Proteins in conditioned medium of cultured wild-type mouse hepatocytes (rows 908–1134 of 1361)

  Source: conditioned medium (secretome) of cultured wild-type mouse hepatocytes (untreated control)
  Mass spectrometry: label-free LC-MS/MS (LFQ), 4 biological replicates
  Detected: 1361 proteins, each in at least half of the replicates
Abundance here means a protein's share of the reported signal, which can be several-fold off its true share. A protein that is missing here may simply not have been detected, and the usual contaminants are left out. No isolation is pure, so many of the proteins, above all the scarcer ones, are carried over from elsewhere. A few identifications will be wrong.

Rank	Symbol	Accession	Name	Amount (ppm)	Detected in	Annotated in
908	Ptgr2	Q8VDQ1	Prostaglandin reductase 2	64	4/4	cytoplasm
909	Gnas	P63094	Guanine nucleotide-binding protein G(s) subunit alpha isoforms short	64	4/4	cell membrane
910	Api5	O35841	Apoptosis inhibitor 5	63	4/4	nucleus and cytoplasm
911	Rab7a	P51150	Ras-related protein Rab-7a	63	4/4	cytoplasmic vesicle and phagosome membrane
912	Usp9x	P70398	Ubiquitin carboxyl-terminal hydrolase 9X	62	4/4	cytoplasm and cytosol
913	Nt5c	Q9JM14	5'(3')-deoxyribonucleotidase, cytosolic type	62	3/4	cytoplasm
914	Skic8	Q9ERF3	Superkiller complex protein 8	62	4/4	nucleus and cytoplasm
915	Ivd	Q9JHI5	Isovaleryl-CoA dehydrogenase, mitochondrial	62	4/4	mitochondrion
916	Ech1	O35459	Delta(3,5)-Delta(2,4)-dienoyl-CoA isomerase, mitochondrial	62	4/4	mitochondrion and peroxisome
917	Lpp	Q8BFW7	Lipoma-preferred partner homolog	62	4/4	nucleus and cytoplasm
918	Pgm2	Q7TSV4	Phosphopentomutase	62	4/4	cytoplasm and cytosol
919	Hint2	Q9D0S9	Adenosine 5'-monophosphoramidase HINT2	61	4/4	mitochondrion
920	Cd44	P15379	CD44 antigen	61	3/4	cell membrane and cell projection
921	Eml2	Q7TNG5	Echinoderm microtubule-associated protein-like 2	61	3/4	cytoplasm and cytoskeleton
922	Inhba	Q04998	Inhibin beta A chain	61	4/4	secreted
923	Cpox	P36552	Oxygen-dependent coproporphyrinogen-III oxidase, mitochondrial	61	4/4	mitochondrion
924	Pkp1	P97350	Plakophilin-1	61	4/4	nucleus and cytoplasm
925	Eif1/Eif1b	P48024	Eukaryotic translation initiation factor 1	61	4/4	cytoplasm
926	Ubxn1	Q922Y1	UBX domain-containing protein 1	60	3/4	cytoplasm
927	Naa15	Q80UM3	N-alpha-acetyltransferase 15, NatA auxiliary subunit	60	4/4	cytoplasm and nucleus
928	Snrnp70	Q62376	U1 small nuclear ribonucleoprotein 70 kDa	60	4/4	nucleus and nucleoplasm
929	Txndc12	Q9CQU0	Thioredoxin domain-containing protein 12	60	3/4	endoplasmic reticulum
930	Acaa1b	Q8VCH0	3-ketoacyl-CoA thiolase B, peroxisomal	60	4/4	peroxisome
931	Psmd9	Q9CR00	26S proteasome non-ATPase regulatory subunit 9	59	4/4	
932	Ankfy1	Q810B6	Rabankyrin-5	59	4/4	cytoplasm and endosome membrane
933	Sec14l4	Q8R0F9	SEC14-like protein 4	59	4/4	
934	Ccdc25	Q78PG9	Coiled-coil domain-containing protein 25	59	4/4	cell membrane and endomembrane system
935	Lars1	Q8BMJ2	Leucine--tRNA ligase, cytoplasmic	58	4/4	cytoplasm
936	Chordc1	Q9D1P4	Cysteine and histidine-rich domain-containing protein 1	58	4/4	
937	Pcca	Q91ZA3	Propionyl-CoA carboxylase alpha chain, mitochondrial	58	4/4	mitochondrion
938	Igfbp4	P47879	Insulin-like growth factor-binding protein 4	58	4/4	secreted
939	Dnaja1	P63037	DnaJ homolog subfamily A member 1	58	4/4	membrane and cytoplasm
940	Oasl1	Q8VI94	2'-5'-oligoadenylate synthase-like protein 1	57	4/4	nucleus and nucleolus
941	Pak2	Q8CIN4	Serine/threonine-protein kinase PAK 2	57	4/4	cytoplasm and nucleus
942	Cops5	O35864	COP9 signalosome complex subunit 5	57	4/4	cytoplasm and cytosol
943	Man2b1	O09159	Lysosomal alpha-mannosidase	57	4/4	lysosome
944	Arpp19	P56212	cAMP-regulated phosphoprotein 19	57	3/4	cytoplasm
945	Cutc	Q9D8X1	Copper homeostasis protein cutC homolog	57	4/4	cytoplasm and nucleus
946	Pitpnb	P53811	Phosphatidylinositol transfer protein beta isoform	56	4/4	Golgi and endoplasmic reticulum
947	Thop1	Q8C1A5	Thimet oligopeptidase	56	4/4	cytoplasm
948	Urod	P70697	Uroporphyrinogen decarboxylase	56	4/4	cytoplasm and cytosol
949	Fst	P47931	Follistatin	56	4/4	secreted and nucleus
950	Nae1	Q8VBW6	NEDD8-activating enzyme E1 regulatory subunit	56	4/4	cell membrane
951	Cops3	O88543	COP9 signalosome complex subunit 3	56	4/4	cytoplasm and nucleus
952	Nedd8	P29595	Ubiquitin-like protein NEDD8	56	4/4	nucleus
953	Nasp	Q99MD9	Nuclear autoantigenic sperm protein	56	4/4	cytoplasm and nucleus
954	Farsa	Q8C0C7	Phenylalanine--tRNA ligase alpha subunit	56	4/4	cytoplasm
955	Dnaja2	Q9QYJ0	DnaJ homolog subfamily A member 2	56	4/4	membrane
956	Lypla2	Q9WTL7	Acyl-protein thioesterase 2	56	4/4	cytoplasm
957	Cdc42	P60766	Cell division control protein 42 homolog	56	4/4	cell membrane and midbody
958	Nln	Q91YP2	Neurolysin, mitochondrial	56	4/4	mitochondrion and cytoplasm
959	Nudt21	Q9CQF3	Cleavage and polyadenylation specificity factor subunit 5	55	4/4	nucleus and cytoplasm
960	Gmfb	Q9CQI3	Glia maturation factor beta	55	4/4	
961	Ldhb	P16125	L-lactate dehydrogenase B chain	55	4/4	cytoplasm and mitochondrion
962	Cpne3	Q8BT60	Copine-3	55	4/4	nucleus and cytoplasm
963	Tpp1	O89023	Tripeptidyl-peptidase 1	54	4/4	lysosome and melanosome
964	Gk	Q64516	Glycerol kinase	54	4/4	mitochondrion and nucleus
965	Magohb/Magoh	Q9CQL1	Protein mago nashi homolog 2	54	4/4	nucleus
966	Egfr	Q01279	Epidermal growth factor receptor	54	4/4	cell membrane and endoplasmic reticulum
967	Grwd1	Q810D6	Glutamate-rich WD repeat-containing protein 1	54	4/4	nucleus and nucleolus
968	Fam107b	Q3TGF2	Protein FAM107B	53	3/4	
969	Gstk1	Q9DCM2	Glutathione S-transferase kappa 1	53	4/4	mitochondrion
970	Gale	Q8R059	UDP-glucose 4-epimerase	53	4/4	
971	G3bp2	P97379	Ras GTPase-activating protein-binding protein 2	53	4/4	cytoplasm and stress granule
972	Copz1	P61924	Coatomer subunit zeta-1	53	4/4	cytoplasm and Golgi
973	Ap1b1	O35643	AP-1 complex subunit beta-1	53	4/4	cytoplasmic vesicle and clathrin-coated vesicle membrane
974	Ppt1	O88531	Palmitoyl-protein thioesterase 1	52	4/4	lysosome and secreted
975	Ubqln1	Q8R317	Ubiquilin-1	52	4/4	nucleus and cytoplasm
976	Txn2	P97493	Thioredoxin, mitochondrial	52	3/4	mitochondrion
977	Gnpda1	O88958	Glucosamine-6-phosphate deaminase 1	52	3/4	cytoplasm
978	Rcc1	Q8VE37	Regulator of chromosome condensation	52	4/4	nucleus and chromosome
979	Serpine2	Q07235	Glia-derived nexin	52	4/4	secreted and extracellular space
980	Ces1	Q8VCC2	Liver carboxylesterase 1	52	4/4	endoplasmic reticulum and cytoplasm
981	RTRAF	Q9CQE8	RNA transcription, translation and transport factor protein	52	4/4	nucleus and cytoplasm
982	Syn1	O88935	Synapsin-1	52	4/4	synapse and Golgi
983	Nploc4	P60670	Nuclear protein localization protein 4 homolog	52	4/4	cytoplasm and cytosol
984	Ppa2	Q91VM9	Inorganic pyrophosphatase 2, mitochondrial	51	4/4	mitochondrion
985	Dynlrb1	P62627	Dynein light chain roadblock-type 1	51	4/4	cytoplasm and cytoskeleton
986	Gpx4	O70325	Phospholipid hydroperoxide glutathione peroxidase GPX4	51	4/4	mitochondrion and cytoplasm
987	Gstm7	Q80W21	Glutathione S-transferase Mu 7	51	3/4	cytoplasm
988	Sult1d1	Q3UZZ6	Sulfotransferase 1 family member D1	51	4/4	cytoplasm
989	Csde1	Q91W50	Cold shock domain-containing protein E1	51	4/4	cytoplasm and stress granule
990	Dctn2	Q99KJ8	Dynactin subunit 2	51	4/4	cytoplasm and cytoskeleton
991	Fscn1	Q61553	Fascin	51	4/4	cytoplasm and cytosol
992	Mcm6	P97311	DNA replication licensing factor MCM6	50	4/4	nucleus and chromosome
993	Eppk1	Q8R0W0	Epiplakin	50	4/4	cytoplasm and cytoskeleton
994	Impdh2	P24547	Inosine-5'-monophosphate dehydrogenase 2	50	4/4	cytoplasm and nucleus
995	Pafah1b3	Q61205	Platelet-activating factor acetylhydrolase IB subunit alpha1	50	4/4	cytoplasm
996	Fxr1	Q61584	RNA-binding protein FXR1	50	4/4	cytoplasm and cytoplasmic ribonucleoprotein granule
997	Cul3	Q9JLV5	Cullin-3	50	4/4	nucleus and Golgi
998	Pea15	Q62048	Astrocytic phosphoprotein PEA-15	50	4/4	cytoplasm
999	Gps1	Q99LD4	COP9 signalosome complex subunit 1	49	4/4	cytoplasm and nucleus
1000	Hmgn2	P09602	Non-histone chromosomal protein HMG-17	49	4/4	nucleus and cytoplasm
1001	Dbnl	Q62418	Drebrin-like protein	49	4/4	cytoplasm and cytoskeleton
1002	Ufc1	Q9CR09	Ubiquitin-fold modifier-conjugating enzyme 1	49	4/4	
1003	Dis3	Q9CSH3	Exosome complex exonuclease RRP44	49	4/4	cytoplasm and nucleus
1004	Mpi	Q924M7	Mannose-6-phosphate isomerase	49	4/4	cytoplasm
1005	Puf60	Q3UEB3	Poly(U)-binding-splicing factor PUF60	49	4/4	nucleus
1006	Clybl	Q8R4N0	Citramalyl-CoA lyase, mitochondrial	48	4/4	mitochondrion
1007	Sri	Q6P069	Sorcin	48	4/4	cytoplasm and sarcoplasmic reticulum membrane
1008	Aga	Q64191	N(4)-(beta-N-acetylglucosaminyl)-L-asparaginase	48	4/4	lysosome
1009	Rnase4	Q9JJH1	Ribonuclease 4	48	4/4	secreted
1010	Ranbp3	Q9CT10	Ran-binding protein 3	48	4/4	cytoplasm and nucleus
1011	Gcat	O88986	2-amino-3-ketobutyrate coenzyme A ligase, mitochondrial	48	4/4	mitochondrion and nucleus
1012	Pcmt1	P23506	Protein-L-isoaspartate(D-aspartate) O-methyltransferase	47	3/4	cytoplasm and cytosol
1013	Pcyt2	Q922E4	Ethanolamine-phosphate cytidylyltransferase	47	4/4	
1014	Fblim1	Q71FD7	Filamin-binding LIM protein 1	47	4/4	cell junction and focal adhesion
1015	Flii	Q9JJ28	Protein flightless-1 homolog	47	4/4	nucleus and cytoplasm
1016	Fbxo22	Q78JE5	F-box only protein 22	47	4/4	cytoplasm and myofibril
1017	Ctsh	P49935	Pro-cathepsin H	47	4/4	lysosome
1018	Dnah8	Q91XQ0	Dynein axonemal heavy chain 8	46	3/4	cytoplasm and cytoskeleton
1019	Arih1	Q9Z1K5	E3 ubiquitin-protein ligase ARIH1	46	4/4	cytoplasm and nucleus
1020	Sdhb	Q9CQA3	Succinate dehydrogenase [ubiquinone] iron-sulfur subunit, mitochondrial	46	4/4	mitochondrion
1021	Mcm2	P97310	DNA replication licensing factor MCM2	46	4/4	nucleus and chromosome
1022	Ppil1	Q9D0W5	Peptidyl-prolyl cis-trans isomerase-like 1	46	4/4	nucleus
1023	C4b	P01029	Complement C4-B	46	4/4	secreted and cell surface
1024	Isg15	Q64339	Ubiquitin-like protein ISG15	46	4/4	cytoplasm and secreted
1025	Smap	Q9R0P4	Small acidic protein	46	4/4	
1026	Scrn2	Q8VCA8	Secernin-2	46	4/4	
1027	Kpna2	P52293	Importin subunit alpha-1	46	4/4	cytoplasm and nucleus
1028	Blvra	Q9CY64	Biliverdin reductase A	46	4/4	cytoplasm and cytosol
1029	U2af1	Q9D883	Splicing factor U2AF 35 kDa subunit	46	4/4	nucleus
1030	Saa1	P05366	Serum amyloid A-1 protein	45	3/4	secreted
1031	Aadat	Q9WVM8	Kynurenine/alpha-aminoadipate aminotransferase, mitochondrial	45	4/4	mitochondrion
1032	Hmgb2	P30681	High mobility group protein B2	44	3/4	nucleus and chromosome
1033	Ptpn11	P35235	Tyrosine-protein phosphatase non-receptor type 11	44	4/4	cytoplasm
1034	Stam2/Stam	O88811	Signal transducing adapter molecule 2	44	2/4	cytoplasm and early endosome membrane
1035	Cdk1	P11440	Cyclin-dependent kinase 1	44	4/4	nucleus and cytoplasm
1036	Gspt1	Q8R050	Eukaryotic peptide chain release factor GTP-binding subunit ERF3A	44	4/4	
1037	Cyb5r3	Q9DCN2	NADH-cytochrome b5 reductase 3	44	4/4	endoplasmic reticulum and mitochondrion
1038	Bag3	Q9JLV1	BAG family molecular chaperone regulator 3	44	4/4	nucleus and cytoplasm
1039	Pycr3	Q9DCC4	Pyrroline-5-carboxylate reductase 3	44	3/4	cytoplasm
1040	Snx2	Q9CWK8	Sorting nexin-2	44	4/4	early endosome membrane and cell projection
1041	Nipsnap3b	Q9CQE1	Protein NipSnap homolog 3B	44	3/4	cytoplasm and cytosol
1042	Lypla1	P97823	Acyl-protein thioesterase 1	43	4/4	cytoplasm and cell membrane
1043	Glb1	P23780	Beta-galactosidase	43	4/4	lysosome
1044	Col1a2	Q01149	Collagen alpha-2(I) chain	43	4/4	secreted and extracellular space
1045	Rab2a	P53994	Ras-related protein Rab-2A	43	4/4	endoplasmic reticulum and melanosome
1046	Vps26b	Q8C0E2	Vacuolar protein sorting-associated protein 26B	43	4/4	cytoplasm and membrane
1047	Sarnp	Q9D1J3	SAP domain-containing ribonucleoprotein	43	4/4	nucleus
1048	Rbp1	Q00915	Retinol-binding protein 1	43	3/4	cytoplasm and lipid droplet
1049	App	P12023	Amyloid-beta precursor protein	42	4/4	cell membrane and membrane
1050	Ppp1cb	P62141	Serine/threonine-protein phosphatase PP1-beta catalytic subunit	42	3/4	cytoplasm and nucleus
1051	Adi1	Q99JT9	Acireductone dioxygenase	42	4/4	cytoplasm and nucleus
1052	Mob1b/Mob1a	Q8BPB0	MOB kinase activator 1B	42	4/4	cytoplasm and nucleus
1053	Fahd1	Q8R0F8	Oxaloacetate tautomerase FAHD1, mitochondrial	42	4/4	mitochondrion and cytoplasm
1054	Myo18a	Q9JMH9	Unconventional myosin-XVIIIa	41	4/4	Golgi and cytoplasm
1055	Ipo4	Q8VI75	Importin-4	41	4/4	cytoplasm and nucleus
1056	Prkar2a	P12367	cAMP-dependent protein kinase type II-alpha regulatory subunit	41	4/4	cytoplasm and cell membrane
1057	Ppif	Q99KR7	Peptidyl-prolyl cis-trans isomerase F, mitochondrial	41	3/4	mitochondrion
1058	Pgm3	Q9CYR6	Phosphoacetylglucosamine mutase	41	4/4	
1059	Mcm7	Q61881	DNA replication licensing factor MCM7	41	4/4	nucleus and chromosome
1060	Cdh2	P15116	Cadherin-2	41	4/4	cell membrane and sarcolemma
1061	Tnc	Q80YX1	Tenascin	41	4/4	secreted and extracellular space
1062	Efhd2	Q9D8Y0	EF-hand domain-containing protein D2	41	4/4	membrane raft
1063	Efemp1	Q8BPB5	EGF-containing fibulin-like extracellular matrix protein 1	41	4/4	secreted and extracellular space
1064	Tubal3	Q3UX10	Tubulin alpha chain-like 3	41	3/4	cytoplasm and cytoskeleton
1065	Tnpo3	Q6P2B1	Transportin-3	41	4/4	nucleus and cytoplasm
1066	Ciapin1	Q8WTY4	Anamorsin	40	3/4	cytoplasm and nucleus
1067	Ptprf	A2A8L5	Receptor-type tyrosine-protein phosphatase F	40	3/4	membrane
1068	Nrdc	Q8BHG1	Nardilysin	40	4/4	mitochondrion and cell projection
1069	Pdcd6	P12815	Programmed cell death protein 6	40	4/4	endoplasmic reticulum and cytoplasmic vesicle
1070	Ppp4c	P97470	Serine/threonine-protein phosphatase 4 catalytic subunit	40	4/4	cytoplasm and nucleus
1071	Trap1	Q9CQN1	Heat shock protein 75 kDa, mitochondrial	39	4/4	mitochondrion
1072	Ap2s1	P62743	AP-2 complex subunit sigma	39	4/4	cell membrane and membrane
1073	Naxd	Q9CZ42	ATP-dependent (S)-NAD(P)H-hydrate dehydratase	39	4/4	mitochondrion
1074	Acot9	Q9R0X4	Acyl-coenzyme A thioesterase 9, mitochondrial	39	3/4	mitochondrion
1075	Nat2	P50295	Arylamine N-acetyltransferase 2	39	4/4	cytoplasm
1076	Thnsl2	Q80W22	Threonine synthase-like 2	39	4/4	
1077	Hmgcl	P38060	Hydroxymethylglutaryl-CoA lyase, mitochondrial	39	4/4	mitochondrion and peroxisome
1078	Syn2	Q64332	Synapsin-2	39	2/4	synapse
1079	Hsd17b4	P51660	Peroxisomal multifunctional enzyme type 2	38	4/4	peroxisome
1080	Cbs	Q91WT9	Cystathionine beta-synthase	38	4/4	cytoplasm and nucleus
1081	Tmod3	Q9JHJ0	Tropomodulin-3	38	4/4	cytoplasm and cytoskeleton
1082	Srrt	Q99MR6	Serrate RNA effector molecule homolog	38	4/4	nucleus and nucleoplasm
1083	Gmppb	Q8BTZ7	Mannose-1-phosphate guanylyltransferase catalytic subunit beta	38	4/4	cytoplasm
1084	Lonp1	Q8CGK3	Lon protease homolog, mitochondrial	37	4/4	mitochondrion
1085	Oat	P29758	Ornithine aminotransferase, mitochondrial	37	4/4	mitochondrion
1086	Luc7l2	Q7TNC4	Putative RNA-binding protein Luc7-like 2	37	3/4	nucleus and nucleoplasm
1087	Kif5b	Q61768	Kinesin-1 heavy chain	36	4/4	cytoplasm and cytoskeleton
1088	Lsm8	Q6ZWM4	U6 snRNA-associated Sm-like protein LSm8	36	4/4	nucleus
1089	Fhl2	O70433	Four and a half LIM domains protein 2	36	4/4	cytoplasm and nucleus
1090	Capns1	O88456	Calpain small subunit 1	36	3/4	cytoplasm and cell membrane
1091	Gns	Q8BFR4	N-acetylglucosamine-6-sulfatase	36	3/4	lysosome
1092	Thumpd1	Q99J36	THUMP domain-containing protein 1	36	4/4	
1093	Plec	Q9QXS1	Plectin	36	3/4	cytoplasm and cytoskeleton
1094	Rrbp1	Q99PL5	Ribosome-binding protein 1	36	4/4	endoplasmic reticulum
1095	Agmat	A2AS89	Guanidino acid hydrolase, mitochondrial	36	4/4	mitochondrion
1096	Grpel1	Q99LP6	GrpE protein homolog 1, mitochondrial	36	4/4	mitochondrion
1097	Fbl	P35550	rRNA 2'-O-methyltransferase fibrillarin	36	4/4	nucleus and nucleolus
1098	Cops8	Q8VBV7	COP9 signalosome complex subunit 8	36	4/4	cytoplasm and nucleus
1099	Reep6	Q9JM62	Receptor expression-enhancing protein 6	35	4/4	endoplasmic reticulum and cytoplasmic vesicle
1100	Amacr	O09174	Alpha-methylacyl-CoA racemase	35	4/4	peroxisome and mitochondrion
1101	Upf1	Q9EPU0	Regulator of nonsense transcripts 1	35	4/4	cytoplasm and p-body
1102	Inhca	Q9DBD0	Inhibitor of carbonic anhydrase	35	4/4	secreted
1103	Lsm2	O35900	U6 snRNA-associated Sm-like protein LSm2	35	4/4	nucleus
1104	Tufm	Q8BFR5	Elongation factor Tu, mitochondrial	34	4/4	mitochondrion
1105	Lmcd1	Q8VEE1	LIM and cysteine-rich domains protein 1	34	4/4	cytoplasm and nucleus
1106	Uso1	Q9Z1Z0	General vesicular transport factor p115	34	4/4	cytoplasm and cytosol
1107	Papss2	O88428	Bifunctional 3'-phosphoadenosine 5'-phosphosulfate synthase 2	34	4/4	
1108	Cab39	Q06138	Calcium-binding protein 39	34	4/4	cytoplasm
1109	Ldhd	Q7TNG8	Probable D-lactate dehydrogenase, mitochondrial	34	4/4	mitochondrion
1110	Srsf10	Q9R0U0	Serine/arginine-rich splicing factor 10	34	3/4	nucleus
1111	Sumo3	Q9Z172	Small ubiquitin-related modifier 3	34	3/4	cytoplasm and nucleus
1112	Ap2a1	P17426	AP-2 complex subunit alpha-1	34	4/4	cell membrane and membrane
1113	Ctnna1	P26231	Catenin alpha-1	34	3/4	cytoplasm and cytoskeleton
1114	Aacs	Q9D2R0	Acetoacetyl-CoA synthetase	34	3/4	cytoplasm and cytosol
1115	Aldh16a1	Q571I9	Aldehyde dehydrogenase family 16 member A1	33	3/4	
1116	Acsf2	Q8VCW8	Medium-chain acyl-CoA ligase ACSF2, mitochondrial	33	3/4	mitochondrion
1117	Hspa4l	P48722	Heat shock 70 kDa protein 4L	33	4/4	cytoplasm and nucleus
1118	Anp32e	P97822	Acidic leucine-rich nuclear phosphoprotein 32 family member E	33	4/4	cytoplasm and nucleus
1119	Nmi	O35309	N-myc-interactor	33	4/4	cytoplasm and nucleus
1120	Rtn3	Q9ES97	Reticulon-3	33	4/4	endoplasmic reticulum and Golgi
1121	Cops7a	Q9CZ04	COP9 signalosome complex subunit 7a	33	3/4	cytoplasm and nucleus
1122	Adprh	P54923	ADP-ribosylhydrolase ARH1	33	4/4	
1123	Zranb2	Q9R020	Zinc finger Ran-binding domain-containing protein 2	32	3/4	nucleus
1124	Wdr77	Q99J09	Methylosome protein WDR77	32	4/4	nucleus and cytoplasm
1125	Cdh17	Q9R100	Cadherin-17	32	3/4	cell membrane
1126	Stat3	P42227	Signal transducer and activator of transcription 3	32	3/4	cytoplasm and nucleus
1127	Tjp2	Q9Z0U1	Tight junction protein 2	32	4/4	cell junction and adherens junction
1128	Fdx1	P46656	Adrenodoxin, mitochondrial	32	4/4	mitochondrion
1129	Paics	Q9DCL9	Bifunctional phosphoribosylaminoimidazole carboxylase/phosphoribosylaminoimidazole succinocarboxamide synthetase	32	4/4	
1130	Tjp1	P39447	Tight junction protein 1	31	4/4	cell membrane and cell junction
1131	Pdzk1	Q9JIL4	Na(+)/H(+) exchange regulatory cofactor NHE-RF3	31	2/4	membrane and cell membrane
1132	Umps	P13439	Uridine 5'-monophosphate synthase	31	4/4	
1133	Rbmx/Rbmxl1	Q9WV02	RNA-binding motif protein, X chromosome	31	4/4	nucleus
1134	Mccc2	Q3ULD5	Methylcrotonoyl-CoA carboxylase beta chain, mitochondrial	31	4/4	mitochondrion